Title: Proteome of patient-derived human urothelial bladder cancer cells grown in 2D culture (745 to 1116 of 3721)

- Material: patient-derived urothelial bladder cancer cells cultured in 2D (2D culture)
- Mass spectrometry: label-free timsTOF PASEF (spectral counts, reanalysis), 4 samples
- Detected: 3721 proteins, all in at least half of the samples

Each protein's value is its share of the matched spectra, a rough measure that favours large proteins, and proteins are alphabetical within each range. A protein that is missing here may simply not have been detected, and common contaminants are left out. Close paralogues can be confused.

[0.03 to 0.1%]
- ABCF1 – ATP-binding cassette sub-family F member 1 [Q8NE71]
- ABCF2 – ATP-binding cassette sub-family F member 2 [Q9UG63]
- ABHD12 – Lysophosphatidylserine lipase ABHD12 [Q8N2K0]
- ACADM – Medium-chain specific acyl-CoA dehydrogenase, mitochondrial [P11310]
- ACAT1 – Acetyl-CoA acetyltransferase, mitochondrial [P24752]
- ACAT2 – Acetyl-CoA acetyltransferase, cytosolic [Q9BWD1]
- ACSF2 – Medium-chain acyl-CoA ligase ACSF2, mitochondrial [Q96CM8]
- ACTL6A – Actin-like protein 6A [O96019]
- ADSL – Adenylosuccinate lyase [P30566]
- AIP – AH receptor-interacting protein [O00170]
- AKR7A2 – Aflatoxin B1 aldehyde reductase member 2 [O43488]
- ALDH1B1 – Aldehyde dehydrogenase X, mitochondrial [P30837]
- ALDH3A2 – Aldehyde dehydrogenase family 3 member A2 [P51648]
- ANLN – Anillin [Q9NQW6]
- ANXA11 – Annexin A11 [P50995]
- AP1M2 – AP-1 complex subunit mu-2 [Q9Y6Q5]
- AP2M1 – AP-2 complex subunit mu [Q96CW1]
- APOL2 – Apolipoprotein L2 [Q9BQE5]
- ARHGAP1 – Rho GTPase-activating protein 1 [Q07960]
- ARPC1A – Actin-related protein 2/3 complex subunit 1A [Q92747]
- ASCC3 – Activating signal cointegrator 1 complex subunit 3 [Q8N3C0]
- ASNS – Asparagine synthetase [glutamine-hydrolyzing] [P08243]
- ATL3 – Atlastin-3 [Q6DD88]
- ATP5F1C – ATP synthase F(1) complex subunit gamma, mitochondrial [P36542]
- ATP5PO – ATP synthase peripheral stalk subunit OSCP, mitochondrial [P48047]
- ATP6V0A1 – V-type proton ATPase 116 kDa subunit a 1 [Q93050]
- ATXN2L – Ataxin-2-like protein [Q8WWM7]
- BANF1 – Barrier-to-autointegration factor [O75531]
- BRIX1 – Ribosome biogenesis protein BRX1 homolog [Q8TDN6]
- BUB3 – Mitotic checkpoint protein BUB3 [O43684]
- C1QBP – Complement component 1 Q subcomponent-binding protein, mitochondrial [Q07021]
- CAPG – Macrophage-capping protein [P40121]
- CAPRIN1 – Caprin-1 [Q14444]
- CAT – Catalase [P04040]
- CCAR1 – Cell division cycle and apoptosis regulator protein 1 [Q8IX12]
- CD2AP – CD2-associated protein [Q9Y5K6]
- CD36 – Platelet glycoprotein 4 [P16671]
- CDK1 – Cyclin-dependent kinase 1 [P06493]
- CLIC1 – Chloride intracellular channel protein 1 [O00299]
- CLINT1 – Clathrin interactor 1 [Q14677]
- COMT – Catechol O-methyltransferase [P21964]
- COPS2 – COP9 signalosome complex subunit 2 [P61201]
- COPS4 – COP9 signalosome complex subunit 4 [Q9BT78]
- COPS6 – COP9 signalosome complex subunit 6 [Q7L5N1]
- COTL1 – Coactosin-like protein [Q14019]
- CPT1A – Carnitine O-palmitoyltransferase 1, liver isoform [P50416]
- CRKL – Crk-like protein [P46109]
- CSTB – Cystatin-B [P04080]
- DBI – Acyl-CoA-binding protein [P07108]
- DDX19A – ATP-dependent RNA helicase DDX19A [Q9NUU7]
- DDX23 – Probable ATP-dependent RNA helicase DDX23 [Q9BUQ8]
- DDX27 – Probable ATP-dependent RNA helicase DDX27 [Q96GQ7]
- DHRS9 – Dehydrogenase/reductase SDR family member 9 [Q9BPW9]
- DIS3 – Exosome complex exonuclease RRP44 [Q9Y2L1]
- DNAJC7 – DnaJ homolog subfamily C member 7 [Q99615]
- DNM1L – Dynamin-1-like protein [O00429]
- DNPEP – Aspartyl aminopeptidase [Q9ULA0]
- DTYMK – Thymidylate kinase [P23919]
- DUOX2 – Dual oxidase 2 [Q9NRD8]
- DYNC1LI2 – Cytoplasmic dynein 1 light intermediate chain 2 [O43237]
- ECPAS – Proteasome adapter and scaffold protein ECM29 [Q5VYK3]
- EDC4 – Enhancer of mRNA-decapping protein 4 [Q6P2E9]
- EHD4 – EH domain-containing protein 4 [Q9H223]
- EIF3D – Eukaryotic translation initiation factor 3 subunit D [O15371]
- EIF3G – Eukaryotic translation initiation factor 3 subunit G [O75821]
- EIF3I – Eukaryotic translation initiation factor 3 subunit I [Q13347]
- EMD – Emerin [P50402]
- EML2 – Echinoderm microtubule-associated protein-like 2 [O95834]
- EML4 – Echinoderm microtubule-associated protein-like 4 [Q9HC35]
- EPS8L2 – Epidermal growth factor receptor kinase substrate 8-like protein 2 [Q9H6S3]
- ERAP2 – Endoplasmic reticulum aminopeptidase 2 [Q6P179]
- ERH – Enhancer of rudimentary homolog [P84090]
- ETFA – Electron transfer flavoprotein subunit alpha, mitochondrial [P13804]
- EXOC4 – Exocyst complex component 4 [Q96A65]
- FARSB – Phenylalanine--tRNA ligase beta subunit [Q9NSD9]
- FKBP10 – Peptidyl-prolyl cis-trans isomerase FKBP10 [Q96AY3]
- FTH1 – Ferritin heavy chain [P02794]
- FTSJ3 – pre-rRNA 2'-O-ribose RNA methyltransferase FTSJ3 [Q8IY81]
- FUS – RNA-binding protein FUS [P35637]
- FXR1 – RNA-binding protein FXR1 [P51114]
- G3BP2 – Ras GTPase-activating protein-binding protein 2 [Q9UN86]
- GALNT2 – Polypeptide N-acetylgalactosaminyltransferase 2 [Q10471]
- GALNT3 – Polypeptide N-acetylgalactosaminyltransferase 3 [Q14435]
- GBF1 – Golgi-specific brefeldin A-resistance guanine nucleotide exchange factor 1 [Q92538]
- GDI1 – Rab GDP dissociation inhibitor alpha [P31150]
- GK – Glycerol kinase [P32189]
- GLB1 – Beta-galactosidase [P16278]
- GLS – Glutaminase kidney isoform, mitochondrial [O94925]
- GOLGB1 – Golgin subfamily B member 1 [Q14789]
- GOT1 – Aspartate aminotransferase, cytoplasmic [P17174]
- GPC1 – Glypican-1 [P35052]
- GSPT1 – Eukaryotic peptide chain release factor GTP-binding subunit ERF3A [P15170]
- H1-5 – Histone H1.5 [P16401]
- HACD3 – Very-long-chain (3R)-3-hydroxyacyl-CoA dehydratase 3 [Q9P035]
- HDGF – Hepatoma-derived growth factor [P51858]
- HDHD5 – Haloacid dehalogenase-like hydrolase domain-containing 5 [Q9BXW7]
- HEATR1 – HEAT repeat-containing protein 1 [Q9H583]
- HNRNPF – Heterogeneous nuclear ribonucleoprotein F [P52597]
- HSD17B12 – Very-long-chain 3-oxoacyl-CoA reductase [Q53GQ0]
- HSDL2 – Hydroxysteroid dehydrogenase-like protein 2 [Q6YN16]
- IPO4 – Importin-4 [Q8TEX9]
- KDM2A – Lysine-specific demethylase 2A [Q9Y2K7]
- KPNA2 – Importin subunit alpha-1 [P52292]
- L2HGDH – L-2-hydroxyglutarate dehydrogenase, mitochondrial [Q9H9P8]
- LAD1 – Ladinin-1 [O00515]
- LRP1 – Prolow-density lipoprotein receptor-related protein 1 [Q07954]
- LRPAP1 – Alpha-2-macroglobulin receptor-associated protein [P30533]
- LRRC47 – Leucine-rich repeat-containing protein 47 [Q8N1G4]
- LSS – Lanosterol synthase [P48449]
- MARCKS – Myristoylated alanine-rich C-kinase substrate [P29966]
- MCCC1 – Methylcrotonoyl-CoA carboxylase subunit alpha, mitochondrial [Q96RQ3]
- MCM4 – DNA replication licensing factor MCM4 [P33991]
- MCM5 – DNA replication licensing factor MCM5 [P33992]
- MDH1 – Malate dehydrogenase, cytoplasmic [P40925]
- MICALL1 – MICAL-like protein 1 [Q8N3F8]
- MISP – Mitotic interactor and substrate of PLK1 [Q8IVT2]
- MLEC – Malectin [Q14165]
- MYO1C – Unconventional myosin-Ic [O00159]
- NAE1 – NEDD8-activating enzyme E1 regulatory subunit [Q13564]
- NAGK – N-acetyl-D-glucosamine kinase [Q9UJ70]
- NANS – N-acetylneuraminate-9-phosphate synthase [Q9NR45]
- NCEH1 – Neutral cholesterol ester hydrolase 1 [Q6PIU2]
- NCKAP1 – Nck-associated protein 1 [Q9Y2A7]
- NDUFA9 – NADH dehydrogenase [ubiquinone] 1 alpha subcomplex subunit 9, mitochondrial [Q16795]
- NDUFS2 – NADH dehydrogenase [ubiquinone] iron-sulfur protein 2, mitochondrial [O75306]
- NDUFV1 – NADH dehydrogenase [ubiquinone] flavoprotein 1, mitochondrial [P49821]
- NIPSNAP1 – Protein NipSnap homolog 1 [Q9BPW8]
- NMT1 – Glycylpeptide N-tetradecanoyltransferase 1 [P30419]
- NOLC1 – Nucleolar and coiled-body phosphoprotein 1 [Q14978]
- NUP210 – Nuclear pore membrane glycoprotein 210 [Q8TEM1]
- NUP214 – Nuclear pore complex protein Nup214 [P35658]
- NUP98 – Nuclear pore complex protein Nup98-Nup96 [P52948]
- OCIAD1 – OCIA domain-containing protein 1 [Q9NX40]
- OTUB1 – Ubiquitin thioesterase OTUB1 [Q96FW1]
- PACSIN2 – Protein kinase C and casein kinase substrate in neurons protein 2 [Q9UNF0]
- PAFAH1B3 – Platelet-activating factor acetylhydrolase IB subunit alpha1 [Q15102]
- PCMT1 – Protein-L-isoaspartate(D-aspartate) O-methyltransferase [P22061]
- PDLIM5 – PDZ and LIM domain protein 5 [Q96HC4]
- PDXK – Pyridoxal kinase [O00764]
- PFAS – Phosphoribosylformylglycinamidine synthase [O15067]
- PFDN2 – Prefoldin subunit 2 [Q9UHV9]
- PFN1 – Profilin-1 [P07737]
- PHB2 – Prohibitin-2 [Q99623]
- PIR – Pirin [O00625]
- PKP3 – Plakophilin-3 [Q9Y446]
- PLAA – Phospholipase A-2-activating protein [Q9Y263]
- PLOD1 – Procollagen-lysine,2-oxoglutarate 5-dioxygenase 1 [Q02809]
- PLXNB2 – Plexin-B2 [O15031]
- PMPCB – Mitochondrial-processing peptidase subunit beta [O75439]
- PPP1R12A – Protein phosphatase 1 regulatory subunit 12A [O14974]
- PPP2R2A – Serine/threonine-protein phosphatase 2A 55 kDa regulatory subunit B alpha isoform [P63151]
- PRDX2 – Peroxiredoxin-2 [P32119]
- PRDX3 – Thioredoxin-dependent peroxide reductase, mitochondrial [P30048]
- PRDX4 – Peroxiredoxin-4 [Q13162]
- PRKAR2A – cAMP-dependent protein kinase type II-alpha regulatory subunit [P13861]
- PRPS2 – Ribose-phosphate pyrophosphokinase 2 [P11908]
- PRPSAP2 – Phosphoribosyl pyrophosphate synthase-associated protein 2 [O60256]
- PRRC2C – Protein PRRC2C [Q9Y520]
- PSAT1 – Phosphoserine aminotransferase [Q9Y617]
- PSMA5 – Proteasome subunit alpha type-5 [P28066]
- PSMB1 – Proteasome subunit beta type-1 [P20618]
- PSMB4 – Proteasome subunit beta type-4 [P28070]
- PSMD14 – 26S proteasome non-ATPase regulatory subunit 14 [O00487]
- PSMD5 – 26S proteasome non-ATPase regulatory subunit 5 [Q16401]
- PSMD7 – 26S proteasome non-ATPase regulatory subunit 7 [P51665]
- PSMD8 – 26S proteasome non-ATPase regulatory subunit 8 [P48556]
- PSME3 – Proteasome activator complex subunit 3 [P61289]
- PSPC1 – Paraspeckle component 1 [Q8WXF1]
- PTGES2 – Prostaglandin E synthase 2 [Q9H7Z7]
- PTGFRN – Prostaglandin F2 receptor negative regulator [Q9P2B2]
- PTMA – Prothymosin alpha [P06454]
- RAB1B – Ras-related protein Rab-1B [Q9H0U4]
- RAD23B – UV excision repair protein RAD23 homolog B [P54727]
- RBM25 – RNA-binding protein 25 [P49756]
- RCC1 – Regulator of chromosome condensation [P18754]
- RCN1 – Reticulocalbin-1 [Q15293]
- RDX – Radixin [P35241]
- RO60 – RNA-binding protein RO60 [P10155]
- RPL13A – Large ribosomal subunit protein uL13 [P40429]
- RPL15 – Large ribosomal subunit protein eL15 [P61313]
- RPL18A – Large ribosomal subunit protein eL20 [Q02543]
- RPL19 – Large ribosomal subunit protein eL19 [P84098]
- RPL21 – Large ribosomal subunit protein eL21 [P46778]
- RPL26 – Large ribosomal subunit protein uL24 [P61254]
- RPL27 – Large ribosomal subunit protein eL27 [P61353]
- RPL8 – Large ribosomal subunit protein uL2 [P62917]
- RPS11 – Small ribosomal subunit protein uS17 [P62280]
- RPS16 – Small ribosomal subunit protein uS9 [P62249]
- RPS2 – Small ribosomal subunit protein uS5 [P15880]
- RPS20 – Small ribosomal subunit protein uS10 [P60866]
- RPS21 – Small ribosomal subunit protein eS21 [P63220]
- RPS6KA3 – Ribosomal protein S6 kinase alpha-3 [P51812]
- RPS8 – Small ribosomal subunit protein eS8 [P62241]
- RRP12 – RRP12-like protein [Q5JTH9]
- RRP1B – Ribosomal RNA processing protein 1 homolog B [Q14684]
- RSL1D1 – Ribosomal L1 domain-containing protein 1 [O76021]
- RTRAF – RNA transcription, translation and transport factor protein [Q9Y224]
- SAMM50 – Sorting and assembly machinery component 50 homolog [Q9Y512]
- SAP18 – Histone deacetylase complex subunit SAP18 [O00422]
- SCPEP1 – Retinoid-inducible serine carboxypeptidase [Q9HB40]
- SDF4 – 45 kDa calcium-binding protein [Q9BRK5]
- SDHB – Succinate dehydrogenase [ubiquinone] iron-sulfur subunit, mitochondrial [P21912]
- SEC22B – Vesicle-trafficking protein SEC22b [O75396]
- SEC23A – Protein transport protein Sec23A [Q15436]
- SEC23B – Protein transport protein Sec23B [Q15437]
- SEC61A1 – Protein transport protein Sec61 subunit alpha isoform 1 [P61619]
- SEPTIN10 – Septin-10 [Q9P0V9]
- SET – Protein SET [Q01105]
- SFXN1 – Sideroflexin-1 [Q9H9B4]
- SH3BGRL – Adapter SH3BGRL [O75368]
- SLC1A5 – Neutral amino acid transporter B(0) [Q15758]
- SLC25A12 – Electrogenic aspartate/glutamate antiporter SLC25A12, mitochondrial [O75746]
- SLC27A2 – Long-chain fatty acid transport protein 2 [O14975]
- SMARCA4 – SWI/SNF-related matrix-associated actin-dependent regulator of chromatin subfamily A member 4 [P51532]
- SMARCC2 – SWI/SNF complex subunit SMARCC2 [Q8TAQ2]
- SMC3 – Structural maintenance of chromosomes protein 3 [Q9UQE7]
- SNCG – Gamma-synuclein [O76070]
- SNRPB2 – U2 small nuclear ribonucleoprotein B'' [P08579]
- SNRPD2 – Small nuclear ribonucleoprotein Sm D2 [P62316]
- SOD2 – Superoxide dismutase [Mn], mitochondrial [P04179]
- SON – Protein SON [P18583]
- SPTLC1 – Serine palmitoyltransferase 1 [O15269]
- SRC – Proto-oncogene tyrosine-protein kinase Src [P12931]
- SRM – Spermidine synthase [P19623]
- SRSF1 – Serine/arginine-rich splicing factor 1 [Q07955]
- SRSF9 – Serine/arginine-rich splicing factor 9 [Q13242]
- SSR4 – Translocon-associated protein subunit delta [P51571]
- STMN1 – Stathmin [P16949]
- SUCLG1 – Succinate--CoA ligase [ADP/GDP-forming] subunit alpha, mitochondrial [P53597]
- SUCLG2 – Succinate--CoA ligase [GDP-forming] subunit beta, mitochondrial [Q96I99]
- SUGT1 – Protein SGT1 homolog [Q9Y2Z0]
- SUPT5H – Transcription elongation factor SPT5 [O00267]
- TBL3 – Transducin beta-like protein 3 [Q12788]
- TES – Testin [Q9UGI8]
- TFG – Protein TFG [Q92734]
- TMX1 – Thioredoxin-related transmembrane protein 1 [Q9H3N1]
- TOMM40 – Mitochondrial import receptor subunit TOM40 homolog [O96008]
- TOR1AIP1 – Torsin-1A-interacting protein 1 [Q5JTV8]
- TP53BP1 – TP53-binding protein 1 [Q12888]
- TPT1 – Translationally-controlled tumor protein [P13693]
- TUBB4B – Tubulin beta-4B chain [P68371]
- TXNL1 – Thioredoxin-like protein 1 [O43396]
- UBAP2L – Ubiquitin-associated protein 2-like [Q14157]
- UGT1A6 – UDP-glucuronosyltransferase 1A6 [P19224]
- VAPB – Vesicle-associated membrane protein-associated protein B/C [O95292]
- WDR3 – WD repeat-containing protein 3 [Q9UNX4]
- XPO5 – Exportin-5 [Q9HAV4]
- YBX1 – Y-box-binding protein 1 [P67809]
- YTHDF1 – YTH domain-containing family protein 1 [Q9BYJ9]
- ZFR – Zinc finger RNA-binding protein [Q96KR1]
- ZYX – Zyxin [Q15942]

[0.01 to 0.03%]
- ABCC1 – Multidrug resistance-associated protein 1 [P33527]
- ACBD3 – Golgi resident protein GCP60 [Q9H3P7]
- ACOT7 – Cytosolic acyl coenzyme A thioester hydrolase [O00154]
- ADA – Adenosine deaminase [P00813]
- ADH5 – Alcohol dehydrogenase class-3 [P11766]
- AIMP1 – Aminoacyl tRNA synthase complex-interacting multifunctional protein 1 [Q12904]
- AK1 – Adenylate kinase isoenzyme 1 [P00568]
- AKR1A1 – Aldo-keto reductase family 1 member A1 [P14550]
- ANXA7 – Annexin A7 [P20073]
- AP3B1 – AP-3 complex subunit beta-1 [O00203]
- ATP6V0D1 – V-type proton ATPase subunit d 1 [P61421]
- BLMH – Bleomycin hydrolase [Q13867]
- BSG – Basigin [P35613]
- BZW2 – eIF5-mimic protein 1 [Q9Y6E2]
- CCDC6 – Coiled-coil domain-containing protein 6 [Q16204]
- CCS – Copper chaperone for superoxide dismutase [O14618]
- CD109 – CD109 antigen [Q6YHK3]
- COPG2 – Coatomer subunit gamma-2 [Q9UBF2]
- CPNE1 – Copine-1 [Q99829]
- CPNE3 – Copine-3 [O75131]
- CSNK2A2 – Casein kinase II subunit alpha' [P19784]
- CTBP1 – C-terminal-binding protein 1 [Q13363]
- CTPS1 – CTP synthase 1 [P17812]
- CTSB – Cathepsin B [P07858]
- CYCS – Cytochrome c [P99999]
- CYP4F11 – Cytochrome P450 4F11 [Q9HBI6]
- DDT – D-dopachrome decarboxylase [P30046]
- DDX42 – ATP-dependent RNA helicase DDX42 [Q86XP3]
- DECR1 – 2,4-dienoyl-CoA reductase [(3E)-enoyl-CoA-producing], mitochondrial [Q16698]
- DLG1 – Disks large homolog 1 [Q12959]
- DNM2 – Dynamin-2 [P50570]
- DRG1 – Developmentally-regulated GTP-binding protein 1 [Q9Y295]
- DYNLRB1 – Dynein light chain roadblock-type 1 [Q9NP97]
- EBNA1BP2 – Probable rRNA-processing protein EBP2 [Q99848]
- EEF1B2 – Elongation factor 1-beta [P24534]
- ERLIN2 – Erlin-2 [O94905]
- FERMT1 – Fermitin family homolog 1 [Q9BQL6]
- FTL – Ferritin light chain [P02792]
- GHITM – Growth hormone-inducible transmembrane protein [Q9H3K2]
- GNAI3 – Guanine nucleotide-binding protein G(i) subunit alpha-3 [P08754]
- GNB1 – Guanine nucleotide-binding protein G(I)/G(S)/G(T) subunit beta-1 [P62873]
- GOLGA3 – Golgin subfamily A member 3 [Q08378]
- GOLGA5 – Golgin subfamily A member 5 [Q8TBA6]
- GPS1 – COP9 signalosome complex subunit 1 [Q13098]
- GRB2 – Growth factor receptor-bound protein 2 [P62993]
- GRHPR – Glyoxylate reductase/hydroxypyruvate reductase [Q9UBQ7]
- H2AC4 – Histone H2A type 1-B/E [P04908]
- HADH – Hydroxyacyl-coenzyme A dehydrogenase, mitochondrial [Q16836]
- HAT1 – Histone acetyltransferase type B catalytic subunit [O14929]
- HEBP2 – Heme-binding protein 2 [Q9Y5Z4]
- HIBADH – 3-hydroxyisobutyrate dehydrogenase, mitochondrial [P31937]
- HM13 – Signal peptide peptidase [Q8TCT9]
- HMGA1 – High mobility group protein HMG-I/HMG-Y [P17096]
- HMGN1 – Non-histone chromosomal protein HMG-14 [P05114]
- IDH3B – Isocitrate dehydrogenase [NAD] subunit beta, mitochondrial [O43837]
- IGBP1 – Immunoglobulin-binding protein 1 [P78318]
- JPT1 – Jupiter microtubule associated homolog 1 [Q9UK76]
- KHDRBS1 – KH domain-containing, RNA-binding, signal transduction-associated protein 1 [Q07666]
- KPNA3 – Importin subunit alpha-4 [O00505]
- LSR – Lipolysis-stimulated lipoprotein receptor [Q86X29]
- MAOA – Amine oxidase [flavin-containing] A [P21397]
- MTHFD1L – Monofunctional C1-tetrahydrofolate synthase, mitochondrial [Q6UB35]
- MTHFD2 – Bifunctional methylenetetrahydrofolate dehydrogenase/cyclohydrolase, mitochondrial [P13995]
- MTREX – Exosome RNA helicase MTR4 [P42285]
- MYG1 – MYG1 exonuclease [Q9HB07]
- NDUFS3 – NADH dehydrogenase [ubiquinone] iron-sulfur protein 3, mitochondrial [O75489]
- NOC2L – Nucleolar complex protein 2 homolog [Q9Y3T9]
- NQO1 – NAD(P)H dehydrogenase [quinone] 1 [P15559]
- NT5DC1 – 5'-nucleotidase domain-containing protein 1 [Q5TFE4]
- NUP50 – Nuclear pore complex protein Nup50 [Q9UKX7]
- OGFR – Opioid growth factor receptor [Q9NZT2]
- PAFAH1B1 – Platelet-activating factor acetylhydrolase IB subunit beta [P43034]
- PCK2 – Phosphoenolpyruvate carboxykinase [GTP], mitochondrial [Q16822]
- PDCD5 – Programmed cell death protein 5 [O14737]
- PDLIM7 – PDZ and LIM domain protein 7 [Q9NR12]
- PDS5A – Sister chromatid cohesion protein PDS5 homolog A [Q29RF7]
- PEBP1 – Phosphatidylethanolamine-binding protein 1 [P30086]
- POLDIP2 – Polymerase delta-interacting protein 2 [Q9Y2S7]
- PRXL2A – Peroxiredoxin-like 2A [Q9BRX8]
- PSMA4 – Proteasome subunit alpha type-4 [P25789]
- PSMA6 – Proteasome subunit alpha type-6 [P60900]
- PUS7 – Pseudouridylate synthase 7 homolog [Q96PZ0]
- RALA – Ras-related protein Ral-A [P11233]
- RBM4 – RNA-binding protein 4 [Q9BWF3]
- RBM8A – RNA-binding protein 8A [Q9Y5S9]
- RPL35A – Large ribosomal subunit protein eL33 [P18077]
- RPL36 – Large ribosomal subunit protein eL36 [Q9Y3U8]
- RPL9 – Large ribosomal subunit protein uL6 [P32969]
- RPS7 – Small ribosomal subunit protein eS7 [P62081]
- RRM1 – Ribonucleoside-diphosphate reductase large subunit [P23921]
- RTN4 – Reticulon-4 [Q9NQC3]
- SCAMP3 – Secretory carrier-associated membrane protein 3 [O14828]
- SCCPDH – Saccharopine dehydrogenase-like oxidoreductase [Q8NBX0]
- SEC63 – Translocation protein SEC63 homolog [Q9UGP8]
- SEPTIN2 – Septin-2 [Q15019]
- SLC25A11 – Mitochondrial 2-oxoglutarate/malate carrier protein [Q02978]
- SLTM – SAFB-like transcription modulator [Q9NWH9]
- SMCHD1 – Structural maintenance of chromosomes flexible hinge domain-containing protein 1 [A6NHR9]
- SNRPB – Small nuclear ribonucleoprotein-associated proteins B and B' [P14678]
- SRP54 – Signal recognition particle subunit SRP54 [P61011]
- SRPK1 – SRSF protein kinase 1 [Q96SB4]
- SRSF2 – Serine/arginine-rich splicing factor 2 [Q01130]
- STK26 – Serine/threonine-protein kinase 26 [Q9P289]
- SUMF2 – Inactive C-alpha-formylglycine-generating enzyme 2 [Q8NBJ7]
- THOP1 – Thimet oligopeptidase [P52888]
- THUMPD1 – THUMP domain-containing protein 1 [Q9NXG2]
- TM9SF3 – Transmembrane 9 superfamily member 3 [Q9HD45]
- TMTC3 – Protein O-mannosyl-transferase TMTC3 [Q6ZXV5]
- TNFAIP2 – Tumor necrosis factor alpha-induced protein 2 [Q03169]
- TOMM34 – Mitochondrial import receptor subunit TOM34 [Q15785]
- TPM1 – Tropomyosin alpha-1 chain [P09493]
- TRIP13 – Pachytene checkpoint protein 2 homolog [Q15645]
- TTC1 – Tetratricopeptide repeat protein 1 [Q99614]
- TWF2 – Twinfilin-2 [Q6IBS0]
- UBE2L3 – Ubiquitin-conjugating enzyme E2 L3 [P68036]
- UCHL3 – Ubiquitin carboxyl-terminal hydrolase isozyme L3 [P15374]
- USP15 – Ubiquitin carboxyl-terminal hydrolase 15 [Q9Y4E8]
- VBP1 – Prefoldin subunit 3 [P61758]
- VDAC3 – Non-selective voltage-gated ion channel VDAC3 [Q9Y277]
- VPS4B – Vacuolar protein sorting-associated protein 4B [O75351]
- YWHAQ – 14-3-3 protein theta [P27348]